## H2az1 (Histone H2A.Z) in Mus musculus [P0C0S6]

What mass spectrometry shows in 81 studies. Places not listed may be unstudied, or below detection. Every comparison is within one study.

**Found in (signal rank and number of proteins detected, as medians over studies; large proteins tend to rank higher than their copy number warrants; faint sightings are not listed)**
- gonadal white adipocytes; rank 4 of 7600 (1 study)
- Pfa1 embryonic fibroblasts; rank 3 of 1900 (1 study)
- colon (Mus musculus with Citrobacter rodentium); rank 13 of 4700 (1 study)
- superior mesenteric artery; rank 21 of 2400 (1 study)
- humerus; rank 8 of 240 (1 study)
- heart endothelial cells; rank 17 of 820 (1 study)
- lung endothelial cells; rank 27 of 900 (1 study)
- skeletal muscle endothelial cells; rank 36 of 810 (1 study)
- pancreatic cancer organoids; rank 100 of 5100 (1 study)
- Th2 cells; rank 130 of 7100 (1 study)
- LSK hematopoietic stem and progenitor cells; rank 66 of 1500 (1 study)
- ovary; rank 180 of 7900 (1 study)
- Y1 cells; rank 140 of 3400 (1 study)
- glomeruli; rank 350 of 9700 (1 study)
- brainstem; rank 210 of 3300 (1 study)
- monocytic MDSCs; rank 180 of 1900 (1 study)
- distal colon; rank 350 of 6000 (1 study)
- intestinal villus; rank 150 of 1000 (1 study)
- rod photoreceptors; rank 150 of 1100 (1 study)
- intestinal crypt (Paneth cell-enriched); rank 160 of 1000 (1 study)
- ileum; rank 310 of 3600 (2 studies, 260 to 360)
- cone photoreceptors; rank 180 of 1100 (1 study)
- spinal cord; rank 420 of 5300 (2 studies, 220 to 610)
- proximal colon; rank 460 of 5900 (1 study)
- MC3T3 cells; rank 130 of 480 (1 study)
- TtT/GF cells; rank 270 of 2000 (1 study)
- AML12 cells; rank 400 of 4100 (1 study)
- retina; rank 350 of 3100 (5 studies, 80 to 1900)
- Hoxb8-FL cells; rank 340 of 2600 (1 study)
- T-cell blasts; rank 520 of 4100 (1 study)
- ileum (Mus musculus with Schistosoma mansoni); rank 280 of 1100 (1 study)
- cortical thymic epithelial cells; rank 460 of 2900 (1 study)
- colon epithelium (Mus musculus with Citrobacter rodentium); rank 690 of 6300 (1 study)
- bronchoalveolar lavage fluid; rank 290 of 1100 (1 study)
- kidney (Mus musculus with Mouse kidney parvovirus); rank 420 of 2100 (1 study)
- feces; rank 300 of 990 (1 study)
- blood basophils; rank 670 of 3700 (1 study)
- Renca cells; rank 360 of 920 (1 study)
- intestinal smooth muscle; rank 370 of 960 (1 study)
- bone marrow myeloid cells; rank 210 of 300 (1 study)
- lens; rank 700 of 3100 (2 studies, 450 to 950)
- embryonic heart ventricle; rank 290 of 500 (1 study)
- extensor digitorum longus muscle; rank 890 of 3400 (2 studies, 800 to 970)
- colon epithelial cells; rank 1300 of 6200 (2 studies, 720 to 1800)
- cecal contents (microbial community with Mus musculus); rank 690 of 1800 (1 study)
- pulmonary artery smooth muscle cells; rank 820 of 2200 (1 study)
- hematopoietic stem cells; rank 630 of 1200 (1 study)
- dorsal root ganglion macrophages; rank 800 of 1900 (1 study)
- kidney cortex; rank 760 of 1700 (1 study)
- fibroblasts; rank 1700 of 7900 (1 study)
- flexor digitorum brevis muscle; rank 800 of 1700 (1 study)
- alveolar type 2 cells; rank 1300 of 3700 (1 study)
- neural progenitor cells; rank 720 of 1100 (1 study)
- gastric epithelial cells; rank 1800 of 4400 (1 study)
- GT1-7 cells; rank 1900 of 3700 (1 study)
- skeletal muscle; rank 2000 of 3800 (1 study)
- sperm; rank 2200 of 4200 (1 study)
- heart left ventricle; rank 2500 of 5100 (2 studies, 1600 to 3400)
- striatum; rank 3200 of 8300 (2 studies, 2200 to 4300)
- podocytes; rank 3800 of 7400 (1 study)

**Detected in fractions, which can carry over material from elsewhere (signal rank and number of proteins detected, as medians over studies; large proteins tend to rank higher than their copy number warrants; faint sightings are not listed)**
- embryonic stem cells, nucleus; rank 8 of 3100 (1 study)
- K7M2 cells, extracellular vesicles; rank 6 of 700 (1 study)
- tail tendon, soluble fraction; rank 12 of 2600 (1 study)
- cultured cancer cell lines, extracellular vesicles; rank 12 of 1400 (1 study)
- tail tendon, high salt/SDS extract; rank 11 of 1100 (1 study)
- liver, membranes; rank 21 of 3500 (1 study)
- Melan-A cells, extracellular vesicles; rank 30 of 830 (1 study)
- AML12 cells, extracellular vesicles; rank 19 of 240 (1 study)
- 67NR cells, extracellular vesicles; rank 33 of 510 (1 study)
- MC3T3-E1 cells, matrix vesicles; rank 67 of 1600 (1 study)
- forebrain excitatory neurons, nucleus; rank 84 of 2100 (1 study)
- GT1-7 cells, mitochondria; rank 270 of 3400 (1 study)
- B16-F10 cells, extracellular vesicles; rank 190 of 1300 (1 study)
- brown adipocytes, mitochondria; rank 290 of 3200 (1 study)
- gonadal white adipocytes, culture medium; rank 460 of 6900 (1 study)
- GT1-7 cells, light organelle pellet; rank 560 of 3500 (1 study)
- cytotoxic T cells, extracellular vesicles; rank 400 of 1500 (1 study)
- brain microvessels, microvascular fragments; rank 1000 of 9100 (1 study)
- spinal cord, insoluble fraction; rank 720 of 3800 (1 study)
- brain, extracellular vesicles; rank 1000 of 3700 (1 study)

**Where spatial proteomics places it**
- nucleus; liver, RAW264.7 cells

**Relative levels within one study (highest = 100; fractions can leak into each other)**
- fractions of 4T1 cells: small extracellular vesicles 100, 2800 g pellet 52, blebbisomes 45, large extracellular vesicles 20, down to motile vesicles 1

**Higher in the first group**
- LPS (48 h) vs unchallenged, wild type mice [bronchoalveolar lavage fluid of mice]: 5.5x
- LPS (48 h) vs unchallenged, mannose receptor knockout mice [bronchoalveolar lavage fluid of mice]: 8.2x
- K6W-Ub transgenic vs wild type, at postnatal day 1 [whole lenses of postnatal day 1 C57BL/6J mice]: 2.4x (n=3)
- postnatal day 30 vs postnatal day 1, wild type [whole lenses of postnatal day 30 C57BL/6J mice vs whole lenses of postnatal day 1 C57BL/6J mice]: 1.7x (n=3)
- DEN-induced tumor vs saline-treated liver [mitochondria isolated from liver of adult C3H/HeJ mice]: 4.6x (n=8)
- monocytic MDSC vs TAM [purified monocytic myeloid-derived suppressor cells differentiated ex vivo from bone marrow of C57BL/6 mice vs ex vivo differentiated bone marrow-derived myeloid cells of C57BL/6 mice cultured in B16F0-MCSF conditioned medium]: 3.5x (n=3)

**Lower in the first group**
- low-quality vs standard-quality feeder layer, medium at 6 h [conditioned medium of lethally irradiated mouse 3T3-J2 fibroblast feeder cells]: quantified only in SQ 6 h (n=3)
- treated vs untreated [distal colon of mice]: 1.7x (n=8)
- postnatal day 1 vs embryonic day 15.5, wild type [whole lenses of postnatal day 1 C57BL/6J mice vs whole lenses of embryonic day 15.5 C57BL/6J mice]: 3.9x (n=3)
- day 21 vs day 7 of osteogenic differentiation [matrix vesicles isolated from extracellular matrix of MC3T3-E1 mouse osteoblast cultures]: 2.4x (n=3)

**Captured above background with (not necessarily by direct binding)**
- MECP2 BioID pull-down vs luciferase BioID control [BioID streptavidin pull-downs from cultured mouse cortical neurons]: 5x (n=3)
- B2 SINE 5' fragment RNA pull-down vs biotin-only pull-down [sciatic nerve axoplasm of mice, pulled down with biotinylated RNA]: 5.7x (n=3)
- B2 SINE 3' fragment RNA pull-down vs biotin-only pull-down [sciatic nerve axoplasm of mice, pulled down with biotinylated RNA]: 2.5x (n=3)

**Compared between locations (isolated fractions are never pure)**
- MoVes vs small EVs [extracellular vesicles from mouse 4T1 breast cancer cells]: 80x lower (n=3)
- MoVes vs large EVs [extracellular vesicles from mouse 4T1 breast cancer cells]: 21x lower (n=3)
- cTECs vs mTECs [Mus musculus]: 1.4x lower (n=3)
- lung vs liver [Mus musculus membranes]: 12x higher (n=3)
- TIS vs parental cell lysate [Mus musculus T-cell blasts]: 22x lower (n=3)
- exosomes vs parental cell lysate [Mus musculus T-cell blasts]: 8.3x lower (n=3)
- TIS vs parental cell lysate [Mus musculus T-cell blasts]: 75x lower (n=3)
- exosomes vs parental cell lysate [Mus musculus T-cell blasts]: 2.4x lower (n=3)